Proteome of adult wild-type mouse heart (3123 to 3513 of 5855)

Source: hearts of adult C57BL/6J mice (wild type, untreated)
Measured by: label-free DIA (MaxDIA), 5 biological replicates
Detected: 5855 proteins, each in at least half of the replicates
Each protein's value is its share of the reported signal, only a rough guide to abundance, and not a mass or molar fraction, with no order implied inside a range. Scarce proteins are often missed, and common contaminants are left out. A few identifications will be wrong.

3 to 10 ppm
2310009B15Rik (RIKEN cDNA 2310009B15 gene)
Abcb4 (Phosphatidylcholine translocator ABCB4)
Abcd1 (ATP-binding cassette sub-family D member 1)
Abcf3 (ATP-binding cassette sub-family F member 3)
Abhd16a (Phosphatidylserine lipase ABHD16A)
Acp2 (Lysosomal acid phosphatase)
Adam10 (Disintegrin and metalloproteinase domain-containing protein 10)
Adpgk (ADP-dependent glucokinase)
Adrm1 (Proteasomal ubiquitin receptor ADRM1)
Afg3l1 (Mitochondrial inner membrane m-AAA protease component AFG3L1)
Agrn (Agrin)
Agt (Angiotensinogen)
Agtpbp1 (Cytosolic carboxypeptidase 1)
AI182371 (Expressed sequence AI182371)
Aifm2 (Ferroptosis suppressor protein 1)
Akap13 (A-kinase anchor protein 13)
Akt1 (RAC-alpha serine/threonine-protein kinase)
Aldh1l2 (Mitochondrial 10-formyltetrahydrofolate dehydrogenase)
Alg5 (Dolichyl-phosphate beta-glucosyltransferase)
Anpep (Aminopeptidase N)
Arfgap2 (ADP-ribosylation factor GTPase-activating protein 2)
Arfgef1 (Brefeldin A-inhibited guanine nucleotide-exchange protein 1)
Arfip1 (Arfaptin-1)
Arglu1 (Arginine and glutamate-rich protein 1)
Arhgap18 (Rho GTPase-activating protein 18)
Arhgef15 (Rho guanine nucleotide exchange factor 15)
Armc10 (Armadillo repeat-containing protein 10)
Aspscr1 (Tether containing UBX domain for GLUT4)
Atat1 (Alpha-tubulin N-acetyltransferase 1)
Atp2a3 (Sarcoplasmic/endoplasmic reticulum calcium ATPase 3)
Atp6v1f (V-type proton ATPase subunit F)
Atp6v1g1 (V-type proton ATPase subunit G 1)
Atxn2l (Ataxin-2-like protein)
Bag1 (BAG family molecular chaperone regulator 1)
Bclaf1 (Bcl-2-associated transcription factor 1)
Becn1 (Beclin-1)
Brcc3 (Lys-63-specific deubiquitinase BRCC36)
Bzw1 (eIF5-mimic protein 2)
C8a (Complement component C8 alpha chain)
Ca14 (Carbonic anhydrase 14)
Ccdc124 (Coiled-coil domain-containing protein 124)
Ccdc127 (Coiled-coil domain-containing protein 127)
Ccdc22 (Coiled-coil domain-containing protein 22)
Ccdc47 (PAT complex subunit CCDC47)
Ccdc91 (Coiled-coil domain-containing protein 91)
Cd163 (Scavenger receptor cysteine-rich type 1 protein M130)
Cd93 (Complement component C1q receptor)
Cdc23 (Cell division cycle protein 23 homolog)
Cdc42bpa (Serine/threonine-protein kinase MRCK alpha)
Cdc73 (Parafibromin)
Cdk11b (Cyclin-dependent kinase 11B)
Cdk4 (Cyclin-dependent kinase 4)
Cds2 (Phosphatidate cytidylyltransferase 2)
CEFIP (Cardiac-enriched FHL2-interacting protein)
Chmp2a (Charged multivesicular body protein 2a)
Chmp5 (Charged multivesicular body protein 5)
Clasp2 (CLIP-associating protein 2)
Clcc1 (Chloride channel CLIC-like protein 1)
Clcn7 (H(+)/Cl(-) exchange transporter 7)
Clec10a (C-type lectin domain family 10 member A)
Clip4 (CAP-Gly domain-containing linker protein 4)
Cmc1 (COX assembly mitochondrial protein homolog)
Cnst (Consortin)
Cog3 (Conserved oligomeric Golgi complex subunit 3)
Col3a1 (Collagen alpha-1(III) chain)
Col5a2 (Collagen alpha-2(V) chain)
Commd3 (COMM domain-containing protein 3)
Cope (Coatomer subunit epsilon)
Copz1 (Coatomer subunit zeta-1)
Corin (Atrial natriuretic peptide-converting enzyme)
Coro7 (Coronin-7)
Cpa3 (Mast cell carboxypeptidase A)
Cr1l (Complement component receptor 1-like protein)
Crlf3 (Cytokine receptor-like factor 3)
Crnkl1 (Crooked neck-like protein 1)
Crot (Peroxisomal carnitine O-octanoyltransferase)
Ctbs (Di-N-acetylchitobiase)
Ctnna2 (Catenin alpha-2)
Ctsa (Lysosomal protective protein)
Ctsz (Cathepsin Z)
Cutc (Copper homeostasis protein cutC homolog)
Cybc1 (Cytochrome b-245 chaperone 1)
Cyp2d22 (Cytochrome P450)
Cyp51a1 (Lanosterol 14-alpha demethylase)
Cyth1 (Cytohesin-1)
D3Ertd751e (UPF0462 protein C4orf33 homolog)
Daam1 (Disheveled-associated activator of morphogenesis 1)
Dbnl (Drebrin-like protein)
Dctn4 (Dynactin subunit 4)
Dctn6 (Dynactin subunit 6)
Dcun1d1 (DCN1-like protein 1)
Ddrgk1 (DDRGK domain-containing protein 1)
Ddx46 (Probable ATP-dependent RNA helicase DDX46)
Dennd4b (DENN domain-containing protein 4B)
Dennd4c (DENN domain-containing protein 4C)
Dhps (Deoxyhypusine synthase)
Dhx29 (ATP-dependent RNA helicase DHX29)
Dhx32 (Putative pre-mRNA-splicing factor ATP-dependent RNA helicase DHX32)
Dhx38 (RNA helicase)
Dmtn (Dematin)
Dnajb5 (DnaJ homolog subfamily B member 5)
Dnajc5 (DnaJ homolog subfamily C member 5)
Dnajc8 (DnaJ homolog subfamily C member 8)
Dock1 (Dedicator of cytokinesis protein 1)
Dusp23 (Dual specificity protein phosphatase 23)
Dym (Dymeclin)
Ece1 (Endothelin-converting enzyme 1)
Egln1 (Egl nine homolog 1)
Eif2a (Eukaryotic translation initiation factor 2A)
Eif2b2 (Translation initiation factor eIF2B subunit beta)
Emc8 (ER membrane protein complex subunit 8)
Enpp4 (Bis(5'-adenosyl)-triphosphatase enpp4)
Epb42 (Protein 4.2)
Epm2aip1 (EPM2A-interacting protein 1)
Eral1 (GTPase Era, mitochondrial)
Esam (Endothelial cell-selective adhesion molecule)
Ewsr1 (RNA-binding protein EWS)
Fam114a2 (Protein FAM114A2)
Fam98b (Protein FAM98B)
Fbxo22 (F-box only protein 22)
Fcho2 (F-BAR domain only protein 2)
Fgf13 (Fibroblast growth factor 13)
Fn3krp (Ketosamine-3-kinase)
Frmd8 (FERM domain-containing protein 8)
Fsd2 (Fibronectin type III and SPRY domain-containing protein 2)
Gaa (Lysosomal alpha-glucosidase)
Galk2 (N-acetylgalactosamine kinase)
Gatc (Glutamyl-tRNA(Gln) amidotransferase subunit C, mitochondrial)
Gbp2 (Guanylate-binding protein 2)
Gclc (Glutamate--cysteine ligase catalytic subunit)
Gfer (FAD-linked sulfhydryl oxidase ALR)
Glyr1 (Cytokine-like nuclear factor N-PAC)
Gnao1 (Guanine nucleotide-binding protein G(o) subunit alpha)
Gnaq (Guanine nucleotide-binding protein G(q) subunit alpha)
Gnpda2 (Glucosamine-6-phosphate deaminase 2)
Golga1 (Golgin subfamily A member 1)
Golga3 (Golgin subfamily A member 3)
Golim4 (Golgi integral membrane protein 4)
Gpc4 (Glypican-4)
Gpsm1 (G-protein-signaling modulator 1)
Gsk3a (Glycogen synthase kinase-3 alpha)
Gstt2 (Glutathione S-transferase theta-2)
Guk1 (Guanylate kinase)
Gypc (Glycophorin-C)
H2-Ab1 (H-2 class II histocompatibility antigen, A beta chain)
H6pd (GDH/6PGL endoplasmic bifunctional protein)
Hacd3 (Very-long-chain (3R)-3-hydroxyacyl-CoA dehydratase 3)
Hdac5 (Histone deacetylase 5)
Hdgfl3 (Hepatoma-derived growth factor-related protein 3)
Heatr5b (HEAT repeat-containing protein 5B)
Hgfac (Hepatocyte growth factor activator serine protease)
Hgs (Hepatocyte growth factor-regulated tyrosine kinase substrate)
Hmgcs2 (Hydroxymethylglutaryl-CoA synthase, mitochondrial)
Hnrnpul1 (Heterogeneous nuclear ribonucleoprotein U-like protein 1)
Hsd11b1 (11-beta-hydroxysteroid dehydrogenase 1)
Hypk (Huntingtin-interacting protein K)
Icoslg (ICOS ligand)
Ifit2 (Interferon-induced protein with tetratricopeptide repeats 2)
Igkv12-41 (Immunoglobulin kappa chain variable 12-41)
Igkv14-126 (Ig kappa chain V-V region L6)
Igkv4-86 (Ig kappa chain V-VI region J539)
Igkv5-39 (Immunoglobulin kappa variable 5-39)
Igkv8-30 (Immunoglobulin kappa chain variable 8-30)
Igsf1 (Immunoglobulin superfamily member 1)
Ik (Protein Red)
Inpp5f (Phosphatidylinositide phosphatase SAC2)
Inppl1 (Phosphatidylinositol 3,4,5-trisphosphate 5-phosphatase 2)
Itga5 (Integrin alpha-5)
Itgb1bp2 (Integrin beta-1-binding protein 2)
Kank3 (KN motif and ankyrin repeat domain-containing protein 3)
Kctd12 (BTB/POZ domain-containing protein KCTD12)
Kif13b (Kinesin family member 13B)
Kif2a (Kinesin-like protein KIF2A)
Kifbp (KIF-binding protein)
Klhl31 (Kelch-like protein 31)
Klkb1 (Plasma kallikrein)
L3hypdh (Trans-L-3-hydroxyproline dehydratase)
Lamtor2 (Ragulator complex protein LAMTOR2)
Lancl2 (LanC-like protein 2)
Lipe (Hormone-sensitive lipase)
Lipt1 (Lipoyl amidotransferase LIPT1, mitochondrial)
Lipt2 (Octanoyl-[acyl-carrier-protein]:protein N-octanoyltransferase LIPT2, mitochondrial)
Llgl1 (Lethal(2) giant larvae protein homolog 1)
Lmf1 (Lipase maturation factor 1)
Lmod1 (Leiomodin-1)
Lrrc2 (Leucine-rich repeat-containing protein 2)
Lrrc20 (Leucine-rich repeat-containing protein 20)
Lrrfip1 (Leucine rich repeat (in FLII) interacting protein 1)
Lrsam1 (E3 ubiquitin-protein ligase LRSAM1)
Ltbp4 (Latent-transforming growth factor beta-binding protein 4)
Luc7l2 (Putative RNA-binding protein Luc7-like 2)
Lyrm9 (LYR motif-containing protein 9)
Maea (E3 ubiquitin-protein transferase MAEA)
Map2k3 (Dual specificity mitogen-activated protein kinase kinase 3)
Mbl2 (Mannose-binding protein C)
Metap1 (Methionine aminopeptidase 1)
Mettl16 (RNA N(6)-adenosine-methyltransferase METTL16)
Mgam (Sucrase-isomaltase, intestinal)
Mical1 ([F-actin]-monooxygenase MICAL1)
Mical3 ([F-actin]-monooxygenase MICAL3)
Mon2 (Protein MON2 homolog)
Mrc1 (Macrophage mannose receptor 1)
Mrpl2 (Large ribosomal subunit protein uL2m)
Mrpl22 (Large ribosomal subunit protein uL22m)
Mrpl53 (Large ribosomal subunit protein mL53)
Mrpl54 (Large ribosomal subunit protein mL54)
Mterf3 (Transcription termination factor 3, mitochondrial)
Mthfs (5-formyltetrahydrofolate cyclo-ligase)
Mtr (Methionine synthase)
Mul1 (Mitochondrial ubiquitin ligase activator of NFKB 1)
Mup20 (Major urinary protein 20)
Myl4 (Myosin light chain 4)
Myo1d (Unconventional myosin-Id)
Naa80 (N-alpha-acetyltransferase 80)
Nagk (N-acetyl-D-glucosamine kinase)
Napg (Gamma-soluble NSF attachment protein)
Ncbp1 (Nuclear cap-binding protein subunit 1)
Nck1 (SH2/SH3 adapter protein Nck1)
Nedd4l (E3 ubiquitin-protein ligase NEDD4-like)
Nfic (Nuclear factor 1 C-type)
Nisch (Nischarin)
Nolc1 (Nucleolar and coiled-body phosphoprotein 1)
Nop56 (Nucleolar protein 56)
Nop58 (Nucleolar protein 58)
Npr3 (Atrial natriuretic peptide receptor 3)
Nras (GTPase NRas)
Nrbp1 (Nuclear receptor-binding protein)
Nt5c (5'(3')-deoxyribonucleotidase, cytosolic type)
Nt5dc2 (5'-nucleotidase domain containing 2)
Nudt18 (8-oxo-dGDP phosphatase NUDT18)
Nudt5 (ADP-sugar pyrophosphatase)
Nudt9 (ADP-ribose pyrophosphatase, mitochondrial)
Optn (Optineurin)
Osbpl2 (Oxysterol-binding protein-related protein 2)
Otud6b (Deubiquitinase OTUD6B)
Pald1 (Paladin)
Pars2 (Probable proline--tRNA ligase, mitochondrial)
Pcmtd1 (Protein-L-isoaspartate O-methyltransferase domain-containing protein 1)
Pcnt (Pericentrin)
Pdap1 (28 kDa heat- and acid-stable phosphoprotein)
Pdcd10 (Programmed cell death protein 10)
Pdcl3 (Phosducin-like protein 3)
Pde1c (Dual specificity calcium/calmodulin-dependent 3',5'-cyclic nucleotide phosphodiesterase 1C)
Pdlim4 (PDZ and LIM domain protein 4)
Pdlim7 (PDZ and LIM domain protein 7)
Pea15 (Astrocytic phosphoprotein PEA-15)
Pex14 (Peroxisomal membrane protein PEX14)
Pfdn1 (Prefoldin subunit 1)
Pfdn4 (Prefoldin subunit 4)
Phf2 (Lysine-specific demethylase PHF2)
Phip (PH-interacting protein)
Pla2g4a (Cytosolic phospholipase A2)
Plod1 (Procollagen-lysine,2-oxoglutarate 5-dioxygenase 1)
Plpp3 (Phospholipid phosphatase 3)
Pnpla2 (Patatin-like phospholipase domain-containing protein 2)
Ppat (Amidophosphoribosyltransferase)
Ppcdc (Phosphopantothenoylcysteine decarboxylase)
Ppfia1 (Ppfia1 protein)
Ppic (Peptidyl-prolyl cis-trans isomerase C)
Ppip5k1 (Inositol hexakisphosphate and diphosphoinositol-pentakisphosphate kinase 1)
Ppm1l (Protein phosphatase 1L)
Ppox (Protoporphyrinogen oxidase)
Ppp1r11 (E3 ubiquitin-protein ligase PPP1R11)
Ppp1r12c (Protein phosphatase 1 regulatory subunit 12C)
Ppp1r13b (Apoptosis-stimulating of p53 protein 1)
Ppp2r5d (Serine/threonine-protein phosphatase 2A 56 kDa regulatory subunit)
Prkaa1 (5'-AMP-activated protein kinase catalytic subunit alpha-1)
Prkab2 (5'-AMP-activated protein kinase subunit beta-2)
Prkch (Protein kinase C eta type)
Prkg1 (cGMP-dependent protein kinase 1)
Prnp (Major prion protein)
Prorsd1 (Prolyl-tRNA synthetase associated domain-containing protein 1)
Prpf4 (U4/U6 small nuclear ribonucleoprotein Prp4)
Prpf8 (Pre-mRNA-processing-splicing factor 8)
Prpsap2 (Phosphoribosyl pyrophosphate synthase-associated protein 2)
Prrc2a (Protein PRRC2A)
Prrc2c (Protein PRRC2C)
Prune2 (Protein prune homolog 2)
Psmb8 (Proteasome subunit beta type-8)
Psmd9 (26S proteasome non-ATPase regulatory subunit 9)
Psmg1 (Proteasome assembly chaperone 1)
Pspc1 (Paraspeckle component 1)
Ptbp3 (Polypyrimidine tract-binding protein 3)
Ptcd2 (Pentatricopeptide repeat-containing protein 2, mitochondrial)
Ptma (Prothymosin alpha)
Ptms (Parathymosin)
Ptpn6 (Tyrosine-protein phosphatase non-receptor type 6)
Puf60 (Poly(U)-binding-splicing factor PUF60)
Pycr3 (Pyrroline-5-carboxylate reductase 3)
Q0VG49 (Uncharacterized protein C15orf61 homolog)
Rab31 (Ras-related protein Rab-31)
Rab3d (Ras-related protein Rab-3D)
Rabgef1 (Rab5 GDP/GTP exchange factor)
Rad23a (UV excision repair protein RAD23 homolog A)
Rbm39 (RNA-binding protein 39)
Rbp4 (Retinol-binding protein 4)
Rcc2 (Protein RCC2)
Rcn2 (Reticulocalbin-2)
Rcsd1 (CapZ-interacting protein)
Retreg3 (Reticulophagy regulator 3)
Rgcc (Regulator of cell cycle RGCC)
Rhog (Rho-related GTP-binding protein RhoG)
Ric8a (Chaperone Ric-8A)
Rigi (Antiviral innate immune response receptor RIG-I)
Romo1 (Reactive oxygen species modulator 1)
Rpap1 (RNA polymerase II-associated protein 1)
Rpap3 (RNA polymerase II-associated protein 3)
Rpia (Ribose-5-phosphate isomerase)
Rpl22l1 (Ribosomal protein eL22-like 1)
RtcA (RNA 3'-terminal phosphate cyclase)
Rufy3 (Protein RUFY3)
S100a16 (Protein S100-A16)
S100a9 (Protein S100-A9)
Sae1 (SUMO-activating enzyme subunit 1)
Scaf8/Scaf4 (SR-related and CTD-associated factor 8)
Scyl2 (SCY1-like protein 2)
Sec11a (Signal peptidase complex catalytic subunit SEC11A)
Selenos (Selenoprotein S)
Septin9 (Septin-9)
Serpina3m (Serine protease inhibitor A3M)
Serpina3n (Serine protease inhibitor A3N)
Serpinf1 (Pigment epithelium-derived factor)
Sfxn3 (Sideroflexin-3)
Sh3bp1 (SH3 domain-binding protein 1)
Sh3d19 (SH3 domain-containing protein 19)
Shmt1 (Serine hydroxymethyltransferase, cytosolic)
Shoc2 (Leucine-rich repeat protein SHOC-2)
Slain2 (SLAIN motif-containing protein 2)
Slc25a46 (Mitochondrial outer membrane protein SLC25A46)
Slc33a1 (Acetyl-coenzyme A transporter 1)
Slc4a7 (Anion exchange protein)
Sltm (SAFB-like transcription modulator)
Smchd1 (Structural maintenance of chromosomes flexible hinge domain-containing protein 1)
Smpd1 (Sphingomyelin phosphodiesterase)
Snrpa1 (U2 small nuclear ribonucleoprotein A')
Snu13 (NHP2-like protein 1)
Snx12 (Sorting nexin-12)
Sod3 (Extracellular superoxide dismutase [Cu-Zn])
Sorbs3 (Vinexin)
Sra1 (Steroid receptor RNA activator 1)
Srp14 (Signal recognition particle 14 kDa protein)
Stam (Signal transducing adapter molecule 1)
Steap3 (Metalloreductase STEAP3)
Stk10 (Serine/threonine-protein kinase 10)
Stmn1 (Stathmin)
Stub1 (E3 ubiquitin-protein ligase CHIP)
Sub1 (Activated RNA polymerase II transcriptional coactivator p15)
Supt6h (Transcription elongation factor SPT6)
Synj1 (Synaptojanin-1)
Taf15 (TAF15 RNA polymerase II, TATA box binding protein (TBP)-associated factor)
Tapt1 (Transmembrane anterior posterior transformation protein 1)
Tatdn1 (Deoxyribonuclease TATDN1)
Tcea1 (Transcription elongation factor A protein 1)
Tcea3 (Transcription elongation factor A protein 3)
Tcerg1 (Transcription elongation regulator 1)
Tfb1m (Dimethyladenosine transferase 1, mitochondrial)
Thoc1 (THO complex subunit 1)
Tkfc (Triokinase/FMN cyclase)
Tm9sf3 (Transmembrane 9 superfamily member 3)
Tmcc3 (Transmembrane and coiled-coil domain protein 3)
Tmem135 (Transmembrane protein 135)
Tmem69 (Transmembrane protein 69)
Tnpo3 (Transportin-3)
Tomm34 (Mitochondrial import receptor subunit TOM34)
Tomm5 (Mitochondrial import receptor subunit TOM5 homolog)
Tp53bp1 (TP53-binding protein 1)
Tpd52 (Tumor protein D52)
Trak1 (Trafficking kinesin-binding protein 1)
Trappc12 (Trafficking protein particle complex subunit 12)
Trappc9 (Trafficking protein particle complex subunit 9)
Tstd3 (Thiosulfate sulfurtransferase/rhodanese-like domain-containing protein 3)
Ttc7b (Tetratricopeptide repeat protein 7B)
Twf1 (Twinfilin-1)
Uaca (Uveal autoantigen with coiled-coil domains and ankyrin repeats)
Urod (Uroporphyrinogen decarboxylase)
Uros (Uroporphyrinogen-III synthase)
Use1 (Vesicle transport protein USE1)
Vamp8 (Vesicle-associated membrane protein 8)
Vps11 (Vacuolar protein sorting-associated protein 11 homolog)
Vps18 (Vacuolar protein sorting-associated protein 18 homolog)
Vps26b (Vacuolar protein sorting-associated protein 26B)
Vps36 (Vacuolar protein-sorting-associated protein 36)
Vps37c (Vacuolar protein sorting-associated protein 37C)
Vps51 (Vacuolar protein sorting-associated protein 51 homolog)
Wdr12 (Ribosome biogenesis protein WDR12)
Xpo7 (Exportin-7)
Xrn1 (5'-3' exoribonuclease 1)
Yod1 (Ubiquitin thioesterase OTU1)
Ythdf3 (YTH domain-containing family protein 3)
Zc3h11a (Zinc finger CCCH domain-containing protein 11A)
Zfand1 (AN1-type zinc finger protein 1)